# Glycine max Eukaryotic peptide chain release factor subunit 1 (LOC100786788) [I1JD21]

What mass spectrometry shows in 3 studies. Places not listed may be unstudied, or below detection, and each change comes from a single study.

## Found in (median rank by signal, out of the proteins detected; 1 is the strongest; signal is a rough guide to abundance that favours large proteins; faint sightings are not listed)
radicle  #990 of 3100 (1 study)
leaf  #1600 of 7200 (1 study)
tofu  #680 of 1300 (1 study)